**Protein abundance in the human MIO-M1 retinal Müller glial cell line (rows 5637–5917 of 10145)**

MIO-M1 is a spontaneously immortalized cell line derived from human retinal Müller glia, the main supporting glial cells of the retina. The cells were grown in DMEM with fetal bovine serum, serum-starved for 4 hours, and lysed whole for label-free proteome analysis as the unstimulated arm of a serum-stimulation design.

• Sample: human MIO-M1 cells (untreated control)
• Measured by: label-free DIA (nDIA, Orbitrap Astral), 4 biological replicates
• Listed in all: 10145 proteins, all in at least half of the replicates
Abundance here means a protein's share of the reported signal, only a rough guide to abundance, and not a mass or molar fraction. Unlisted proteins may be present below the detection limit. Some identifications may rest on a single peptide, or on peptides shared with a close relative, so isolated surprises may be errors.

symbol,accession,name,amount (ppm),seen in
TTF2,Q9UNY4,Transcription termination factor 2,12,4/4
MSRB2,Q9Y3D2,"Methionine-R-sulfoxide reductase B2, mitochondrial",12,4/4
BAG1,Q99933,BAG family molecular chaperone regulator 1,12,4/4
CYHR1,Q6ZMK1,Cysteine and histidine-rich protein 1,12,4/4
MTMR14,Q8NCE2,"Phosphatidylinositol-3,5-bisphosphate 3-phosphatase MTMR14",12,4/4
SERINC1,Q9NRX5,Serine incorporator 1,12,4/4
OSGEPL1,Q9H4B0,"tRNA N6-adenosine threonylcarbamoyltransferase, mitochondrial",12,4/4
CDC42SE1,Q9NRR8,CDC42 small effector protein 1,12,4/4
C7orf25,Q9BPX7,UPF0415 protein C7orf25,12,4/4
DKK3,Q9UBP4,Dickkopf-related protein 3,12,4/4
PTPRD,P23468,Receptor-type tyrosine-protein phosphatase delta,12,4/4
ZCCHC4,Q9H5U6,rRNA N(6)-adenosine-methyltransferase ZCCHC4,12,4/4
BUB1B,O60566,Mitotic checkpoint serine/threonine-protein kinase BUB1 beta,12,4/4
HAPLN3,Q96S86,Hyaluronan and proteoglycan link protein 3,12,4/4
TRABD,Q9H4I3,TraB domain-containing protein,12,4/4
RBM6,P78332,RNA-binding protein 6,12,4/4
SLC2A10,O95528,"Solute carrier family 2, facilitated glucose transporter member 10",12,4/4
NUDT11,Q96G61,Diphosphoinositol polyphosphate phosphohydrolase 3-beta,12,4/4
STK38L,Q9Y2H1,Serine/threonine-protein kinase 38-like,12,4/4
CLDND1,Q9NY35,Claudin domain-containing protein 1,12,4/4
SPG11,Q96JI7,Spatacsin,12,4/4
BOLA3,Q53S33,BolA-like protein 3,12,4/4
TYW5,A2RUC4,tRNA wybutosine-synthesizing protein 5,12,4/4
PIP5K1C,O60331,Phosphatidylinositol 4-phosphate 5-kinase type-1 gamma,12,4/4
SCAMP4,Q969E2,Secretory carrier-associated membrane protein 4,12,4/4
CYB561,P49447,Transmembrane ascorbate-dependent reductase CYB561,12,4/4
IREB2,P48200,Iron-responsive element-binding protein 2,12,4/4
CHTF8,P0CG13,Chromosome transmission fidelity protein 8 homolog,12,4/4
CBLL1,Q75N03,E3 ubiquitin-protein ligase Hakai,12,4/4
FN3K,Q9H479,Fructosamine-3-kinase,12,4/4
POLB,P06746,DNA polymerase beta,12,4/4
ABT1,Q9ULW3,Activator of basal transcription 1,12,4/4
SETD1A,O15047,Histone-lysine N-methyltransferase SETD1A,12,4/4
GSTT1,P30711,Glutathione S-transferase theta-1,12,4/4
PARG,Q86W56,Poly(ADP-ribose) glycohydrolase,12,4/4
ATP9B,O43861,Probable phospholipid-transporting ATPase IIB,12,4/4
SLC38A7,Q9NVC3,Sodium-coupled neutral amino acid transporter 7,12,4/4
GPR108,Q9NPR9,Protein GPR108,12,4/4
DVL3,Q92997,Segment polarity protein dishevelled homolog DVL-3,12,4/4
PAM,P19021,Peptidyl-glycine alpha-amidating monooxygenase,12,4/4
TBC1D10A,Q9BXI6,TBC1 domain family member 10A,12,4/4
TENM2,Q9NT68,Teneurin-2,12,4/4
MTG2,Q9H4K7,Mitochondrial ribosome-associated GTPase 2,11,4/4
ADNP2,Q6IQ32,Activity-dependent neuroprotector homeobox protein 2,11,4/4
MITD1,Q8WV92,MIT domain-containing protein 1,11,4/4
TIMM29,Q9BSF4,Mitochondrial import inner membrane translocase subunit Tim29,11,4/4
DDX55,Q8NHQ9,ATP-dependent RNA helicase DDX55,11,4/4
ANKRD50,Q9ULJ7,Ankyrin repeat domain-containing protein 50,11,4/4
PACS2,Q86VP3,Phosphofurin acidic cluster sorting protein 2,11,4/4
COX16,Q9P0S2,"Cytochrome c oxidase assembly protein COX16 homolog, mitochondrial",11,4/4
TSPAN14,Q8NG11,Tetraspanin-14,11,4/4
TMEM35A,Q53FP2,Novel acetylcholine receptor chaperone,11,4/4
ANKRD27,Q96NW4,Ankyrin repeat domain-containing protein 27,11,4/4
ASH1L,Q9NR48,Histone-lysine N-methyltransferase ASH1L,11,4/4
USF1,P22415,Upstream stimulatory factor 1,11,4/4
DPCD,Q9BVM2,Protein DPCD,11,4/4
BCL9L,Q86UU0,B-cell CLL/lymphoma 9-like protein,11,4/4
MAGED4,Q96JG8,Melanoma-associated antigen D4,11,4/4
PKMYT1,Q99640,Membrane-associated tyrosine- and threonine-specific cdc2-inhibitory kinase,11,4/4
ZMYM2,Q9UBW7,Zinc finger MYM-type protein 2,11,4/4
ZNF281,Q9Y2X9,Zinc finger protein 281,11,4/4
MICU1,Q9BPX6,"Calcium uptake protein 1, mitochondrial",11,4/4
MRGPRF,Q96AM1,Mas-related G-protein coupled receptor member F,11,4/4
RAI1,Q7Z5J4,Retinoic acid-induced protein 1,11,4/4
INPP5K,Q9BT40,Inositol polyphosphate 5-phosphatase K,11,4/4
NDUFB7,P17568,NADH dehydrogenase [ubiquinone] 1 beta subcomplex subunit 7,11,4/4
HMG20B,Q9P0W2,SWI/SNF-related matrix-associated actin-dependent regulator of chromatin subfamily E member 1-related,11,4/4
CD55,P08174,Complement decay-accelerating factor,11,4/4
MROH1,Q8NDA8,Maestro heat-like repeat-containing protein family member 1,11,4/4
MRM1,Q6IN84,"rRNA methyltransferase 1, mitochondrial",11,4/4
EAF1,Q96JC9,ELL-associated factor 1,11,4/4
SLC6A9,P48067,Sodium- and chloride-dependent glycine transporter 1,11,4/4
CORO2B,Q9UQ03,Coronin-2B,11,4/4
DLG5,Q8TDM6,Disks large homolog 5,11,4/4
DNAJC16,Q9Y2G8,DnaJ homolog subfamily C member 16,11,4/4
SP110,Q9HB58,Sp110 nuclear body protein,11,4/4
CGNL1,Q0VF96,Cingulin-like protein 1,11,4/4
HEATR6,Q6AI08,HEAT repeat-containing protein 6,11,4/4
TOP3A,Q13472,DNA topoisomerase 3-alpha,11,4/4
POTEF,A5A3E0,POTE ankyrin domain family member F,11,4/4
RNF220,Q5VTB9,E3 ubiquitin-protein ligase RNF220,11,4/4
LRCH4,O75427,Leucine-rich repeat and calponin homology domain-containing protein 4,11,4/4
USP32,Q8NFA0,Ubiquitin carboxyl-terminal hydrolase 32,11,4/4
SLC39A3,Q9BRY0,Zinc transporter ZIP3,11,4/4
PLS1,Q14651,Plastin-1,11,4/4
NANP,Q8TBE9,N-acylneuraminate-9-phosphatase,11,4/4
MT-CYB,P00156,Cytochrome b,11,4/4
PTRH1,Q86Y79,Peptidyl-tRNA hydrolase,11,4/4
TULP3,O75386,Tubby-related protein 3,11,4/4
DYRK1A,Q13627,Dual specificity tyrosine-phosphorylation-regulated kinase 1A,11,4/4
AGFG2,O95081,Arf-GAP domain and FG repeat-containing protein 2,11,4/4
USP36,Q9P275,Ubiquitin carboxyl-terminal hydrolase 36,11,4/4
NCAPH2,Q6IBW4,Condensin-2 complex subunit H2,11,4/4
CXXC1,Q9P0U4,CXXC-type zinc finger protein 1,11,4/4
RASAL2,Q9UJF2,Ras GTPase-activating protein nGAP,11,4/4
LIN52,Q52LA3,Protein lin-52 homolog,11,4/4
PRORP,O15091,Mitochondrial ribonuclease P catalytic subunit,11,4/4
LAPTM5,Q13571,Lysosomal-associated transmembrane protein 5,11,4/4
MPDZ,O75970,Multiple PDZ domain protein,11,4/4
EIF4ENIF1,Q9NRA8,Eukaryotic translation initiation factor 4E transporter,11,4/4
KAT5,Q92993,Histone acetyltransferase KAT5,11,4/4
BOLA1,Q9Y3E2,BolA-like protein 1,11,4/4
IFT56,A0AVF1,Intraflagellar transport protein 56,11,4/4
TIMM10B,Q9Y5J6,Mitochondrial import inner membrane translocase subunit Tim10 B,11,4/4
RLIG1,Q8N999,RNA ligase 1,11,4/4
SEC22A,Q96IW7,Vesicle-trafficking protein SEC22a,11,4/4
MAN1A2,O60476,"Mannosyl-oligosaccharide 1,2-alpha-mannosidase IB",11,4/4
KCNAB1,Q14722,Voltage-gated potassium channel subunit beta-1,11,4/4
RB1CC1,Q8TDY2,RB1-inducible coiled-coil protein 1,11,4/4
EVL,Q9UI08,Ena/VASP-like protein,11,4/4
METTL5,Q9NRN9,rRNA N(6)-adenosine-methyltransferase METTL5,11,4/4
CIAO3,Q9H6Q4,Cytosolic iron-sulfur assembly component 3,11,4/4
IMPA2,O14732,Inositol monophosphatase 2,11,4/4
IRF2,P14316,Interferon regulatory factor 2,11,4/4
LATS1,O95835,Serine/threonine-protein kinase LATS1,11,4/4
CDC42EP3,Q9UKI2,Cdc42 effector protein 3,11,4/4
CCDC92,Q53HC0,Coiled-coil domain-containing protein 92,11,4/4
SERPINI1,Q99574,Neuroserpin,11,4/4
WWTR1,Q9GZV5,WW domain-containing transcription regulator protein 1,11,4/4
ZDHHC20,Q5W0Z9,Palmitoyltransferase ZDHHC20,11,4/4
MIER1,Q8N108,Mesoderm induction early response protein 1,11,4/4
MET,P08581,Hepatocyte growth factor receptor,11,4/4
GALC,P54803,Galactocerebrosidase,11,4/4
RRAGA,Q7L523,Ras-related GTP-binding protein A,11,4/4
STX3,Q13277,Syntaxin-3,11,4/4
AKT3,Q9Y243,RAC-gamma serine/threonine-protein kinase,11,4/4
TANGO6,Q9C0B7,Transport and Golgi organization protein 6 homolog,11,4/4
SELENON,Q9NZV5,Selenoprotein N,11,4/4
ZMAT2,Q96NC0,Zinc finger matrin-type protein 2,11,4/4
TAB2,Q9NYJ8,TGF-beta-activated kinase 1 and MAP3K7-binding protein 2,11,4/4
RPS6KA1,Q15418,Ribosomal protein S6 kinase alpha-1,11,4/4
NDUFA1,O15239,NADH dehydrogenase [ubiquinone] 1 alpha subcomplex subunit 1,11,4/4
TAF7,Q15545,Transcription initiation factor TFIID subunit 7,11,4/4
NFKBIB,Q15653,NF-kappa-B inhibitor beta,11,4/4
TEP1,Q99973,Telomerase protein component 1,11,4/4
TMEM101,Q96IK0,Transmembrane protein 101,11,4/4
POSTN,Q15063,Periostin,11,4/4
MAX,P61244,Protein max,11,4/4
PLGRKT,Q9HBL7,Plasminogen receptor (KT),11,4/4
NKAP,Q8N5F7,NF-kappa-B-activating protein,11,4/4
ROBO1,Q9Y6N7,Roundabout homolog 1,11,4/4
ZSWIM8,A7E2V4,Zinc finger SWIM domain-containing protein 8,11,4/4
MMP2,P08253,72 kDa type IV collagenase,11,4/4
RALGPS2,Q86X27,Ras-specific guanine nucleotide-releasing factor RalGPS2,11,4/4
TMEM231,Q9H6L2,Transmembrane protein 231,11,4/4
UGCG,Q16739,Ceramide glucosyltransferase,11,4/4
LITAF,Q99732,Lipopolysaccharide-induced tumor necrosis factor-alpha factor,11,4/4
TMEM87B,Q96K49,Transmembrane protein 87B,11,4/4
DNAJC5,Q9H3Z4,DnaJ homolog subfamily C member 5,11,4/4
ARID4B,Q4LE39,AT-rich interactive domain-containing protein 4B,11,4/4
MAGEB1,P43366,Melanoma-associated antigen B1,11,4/4
EMSY,Q7Z589,BRCA2-interacting transcriptional repressor EMSY,11,4/4
STK4,Q13043,Serine/threonine-protein kinase 4,11,4/4
ZFYVE1,Q9HBF4,Zinc finger FYVE domain-containing protein 1,11,4/4
POLR3F,Q9H1D9,DNA-directed RNA polymerase III subunit RPC6,11,4/4
ING2,Q9H160,Inhibitor of growth protein 2,11,4/4
HAUS3,Q68CZ6,HAUS augmin-like complex subunit 3,11,4/4
PKIG,Q9Y2B9,cAMP-dependent protein kinase inhibitor gamma,11,4/4
POMGNT1,Q8WZA1,"Protein O-linked-mannose beta-1,2-N-acetylglucosaminyltransferase 1",11,4/4
RAC2,P15153,Ras-related C3 botulinum toxin substrate 2,11,4/4
NOA1,Q8NC60,Nitric oxide-associated protein 1,11,4/4
NAT1,P18440,Arylamine N-acetyltransferase 1,11,4/4
SLC38A5,Q8WUX1,Sodium-coupled neutral amino acid transporter 5,11,4/4
AP4B1,Q9Y6B7,AP-4 complex subunit beta-1,11,4/4
MBLAC1,A4D2B0,Metallo-beta-lactamase domain-containing protein 1,11,4/4
FOXP1,Q9H334,Forkhead box protein P1,11,4/4
FLCN,Q8NFG4,Folliculin,11,4/4
MPHOSPH6,Q99547,M-phase phosphoprotein 6,11,4/4
PCMTD1,Q96MG8,Protein-L-isoaspartate O-methyltransferase domain-containing protein 1,11,4/4
CELF2,O95319,CUGBP Elav-like family member 2,11,4/4
PWWP2A,Q96N64,PWWP domain-containing protein 2A,11,4/4
LRP5,O75197,Low-density lipoprotein receptor-related protein 5,11,4/4
PRAG1,Q86YV5,Inactive tyrosine-protein kinase PRAG1,11,4/4
SLC25A43,Q8WUT9,Solute carrier family 25 member 43,11,4/4
FZD2,Q14332,Frizzled-2,11,4/4
LZTR1,Q8N653,Leucine-zipper-like transcriptional regulator 1,11,4/4
DAGLB,Q8NCG7,Diacylglycerol lipase-beta,11,4/4
ZFY,P08048,Zinc finger Y-chromosomal protein,11,4/4
IFITM2,Q01629,Interferon-induced transmembrane protein 2,11,4/4
BRD1,O95696,Bromodomain-containing protein 1,11,4/4
POM121,Q96HA1,Nuclear envelope pore membrane protein POM 121,11,4/4
STXBP5,Q5T5C0,Syntaxin-binding protein 5,11,4/4
TLCD4,Q96MV1,TLC domain-containing protein 4,11,4/4
RNF31,Q96EP0,E3 ubiquitin-protein ligase RNF31,11,4/4
APBB1,O00213,Amyloid beta precursor protein binding family B member 1,11,4/4
CYLD,Q9NQC7,Ubiquitin carboxyl-terminal hydrolase CYLD,11,4/4
UBTD2,Q8WUN7,Ubiquitin domain-containing protein 2,11,4/4
CYP2U1,Q7Z449,Cytochrome P450 2U1,11,4/4
HAUS1,Q96CS2,HAUS augmin-like complex subunit 1,11,4/4
TRAPPC6A,O75865,Trafficking protein particle complex subunit 6A,11,4/4
CRELD2,Q6UXH1,Protein disulfide isomerase CRELD2,11,4/4
SLC25A15,Q9Y619,Mitochondrial ornithine transporter 1,11,4/4
ELF1,P32519,ETS-related transcription factor Elf-1,11,4/4
SNX21,Q969T3,Sorting nexin-21,11,4/4
LEPROTL1,O95214,Leptin receptor overlapping transcript-like 1,11,4/4
FBXL20,Q96IG2,F-box/LRR-repeat protein 20,11,4/4
KAT8,Q9H7Z6,Histone acetyltransferase KAT8,11,4/4
USP40,Q9NVE5,Ubiquitin carboxyl-terminal hydrolase 40,11,4/4
CALCOCO2,Q13137,Calcium-binding and coiled-coil domain-containing protein 2,11,4/4
PRUNE2,Q8WUY3,Protein prune homolog 2,11,4/4
BRIP1,Q9BX63,Fanconi anemia group J protein,11,4/4
CEMIP2,Q9UHN6,Cell surface hyaluronidase CEMIP2,11,4/4
SMAD5,Q99717,Mothers against decapentaplegic homolog 5,11,4/4
SLC25A46,Q96AG3,Mitochondrial outer membrane protein SLC25A46,11,4/4
TNRC6B,Q9UPQ9,Trinucleotide repeat-containing gene 6B protein,11,4/4
CKLF,Q9UBR5,Chemokine-like factor,11,4/4
SAC3D1,A6NKF1,SAC3 domain-containing protein 1,11,4/4
SS18,Q15532,Protein SSXT,11,4/4
PINX1,Q96BK5,PIN2/TERF1-interacting telomerase inhibitor 1,11,4/4
SECISBP2L,Q93073,Selenocysteine insertion sequence-binding protein 2-like,11,4/4
CIR1,Q86X95,Corepressor interacting with RBPJ 1,11,4/4
DNTTIP1,Q9H147,Deoxynucleotidyltransferase terminal-interacting protein 1,11,4/4
KCTD15,Q96SI1,BTB/POZ domain-containing protein KCTD15,11,4/4
MANBAL,Q9NQG1,Protein MANBAL,11,4/4
CASP4,P49662,Caspase-4,11,4/4
MED11,Q9P086,Mediator of RNA polymerase II transcription subunit 11,11,4/4
METTL9,Q9H1A3,Protein-L-histidine N-pros-methyltransferase,11,4/4
NFAT5,O94916,Nuclear factor of activated T-cells 5,11,4/4
TBC1D8B,Q0IIM8,TBC1 domain family member 8B,11,4/4
PPP1R9A,Q9ULJ8,Neurabin-1,11,4/4
TNFRSF10B,O14763,Tumor necrosis factor receptor superfamily member 10B,11,4/4
MIF4GD,A9UHW6,MIF4G domain-containing protein,11,4/4
FAM8A1,Q9UBU6,Protein FAM8A1,11,4/4
CES1,P23141,Liver carboxylesterase 1,11,4/4
PACSIN3,Q9UKS6,Protein kinase C and casein kinase substrate in neurons protein 3,11,4/4
NCOA7,Q8NI08,Nuclear receptor coactivator 7,11,4/4
LARP6,Q9BRS8,La-related protein 6,11,4/4
CUEDC2,Q9H467,CUE domain-containing protein 2,11,4/4
GTF2H3,Q13889,General transcription factor IIH subunit 3,11,4/4
GFM2,Q969S9,"Ribosome-releasing factor 2, mitochondrial",11,4/4
POMK,Q9H5K3,Protein O-mannose kinase,11,4/4
CTBS,Q01459,Di-N-acetylchitobiase,11,4/4
SMAD1,Q15797,Mothers against decapentaplegic homolog 1,11,4/4
PLXND1,Q9Y4D7,Plexin-D1,11,4/4
MOCS3,O95396,Adenylyltransferase and sulfurtransferase MOCS3,11,4/4
ZNF384,Q8TF68,Zinc finger protein 384,11,4/4
ATG2A,Q2TAZ0,Autophagy-related protein 2 homolog A,11,4/4
MAGI1,Q96QZ7,"Membrane-associated guanylate kinase, WW and PDZ domain-containing protein 1",11,4/4
LPIN2,Q92539,Phosphatidate phosphatase LPIN2,11,4/4
GMNN,O75496,Geminin,11,4/4
CAMKK2,Q96RR4,Calcium/calmodulin-dependent protein kinase kinase 2,11,4/4
PPIP5K1,Q6PFW1,Inositol hexakisphosphate and diphosphoinositol-pentakisphosphate kinase 1,11,4/4
DTNA,Q9Y4J8,Dystrobrevin alpha,11,4/4
TSPAN13,O95857,Tetraspanin-13,11,4/4
SLC52A2,Q9HAB3,"Solute carrier family 52, riboflavin transporter, member 2",10,4/4
CHCHD1,Q96BP2,Small ribosomal subunit protein mS37,10,4/4
WDR76,Q9H967,WD repeat-containing protein 76,10,4/4
UPRT,Q96BW1,Uracil phosphoribosyltransferase homolog,10,4/4
PEG10,Q86TG7,Retrotransposon-derived protein PEG10,10,4/4
C2orf49,Q9BVC5,Ashwin,10,4/4
TRAFD1,O14545,TRAF-type zinc finger domain-containing protein 1,10,4/4
GPS2,Q13227,G protein pathway suppressor 2,10,4/4
TAF8,Q7Z7C8,Transcription initiation factor TFIID subunit 8,10,4/4
RMND5A,Q9H871,E3 ubiquitin-protein transferase RMND5A,10,4/4
MX1,P20591,Interferon-induced GTP-binding protein Mx1,10,3/4
COL3A1,P02461,Collagen alpha-1(III) chain,10,4/4
IQGAP2,Q13576,Ras GTPase-activating-like protein IQGAP2,10,4/4
COQ5,Q5HYK3,"2-methoxy-6-polyprenyl-1,4-benzoquinol methylase, mitochondrial",10,4/4
PDLIM3,Q53GG5,PDZ and LIM domain protein 3,10,4/4
COMMD6,Q7Z4G1,COMM domain-containing protein 6,10,4/4
UXS1,Q8NBZ7,UDP-glucuronic acid decarboxylase 1,10,4/4
CRELD1,Q96HD1,Protein disulfide isomerase CRELD1,10,4/4
ANTXR2,P58335,Anthrax toxin receptor 2,10,4/4
ANKRD13A,Q8IZ07,Ankyrin repeat domain-containing protein 13A,10,4/4
ZNF280C,Q8ND82,Zinc finger protein 280C,10,4/4
FPGS,Q05932,"Folylpolyglutamate synthase, mitochondrial",10,4/4
KDM2B,Q8NHM5,Lysine-specific demethylase 2B,10,4/4
EBF3,Q9H4W6,Transcription factor COE3,10,4/4
MRPL35,Q9NZE8,Large ribosomal subunit protein bL35m,10,4/4
CLCN3,P51790,H(+)/Cl(-) exchange transporter 3,10,4/4
RASSF8,Q8NHQ8,Ras association domain-containing protein 8,10,4/4
SFT2D2,O95562,Vesicle transport protein SFT2B,10,4/4
DMXL2,Q8TDJ6,DmX-like protein 2,10,4/4
EHMT2,Q96KQ7,Histone-lysine N-methyltransferase EHMT2,10,4/4
ST7,Q9NRC1,Suppressor of tumorigenicity 7 protein,10,4/4
VAMP4,O75379,Vesicle-associated membrane protein 4,10,4/4
IL1RAP,Q9NPH3,Interleukin-1 receptor accessory protein,10,4/4
PCDH18,Q9HCL0,Protocadherin-18,10,4/4
TBCK,Q8TEA7,TBC domain-containing protein kinase-like protein,10,4/4
MGAT4B,Q9UQ53,"Alpha-1,3-mannosyl-glycoprotein 4-beta-N-acetylglucosaminyltransferase B",10,4/4
SEPTIN4,O43236,Septin-4,10,4/4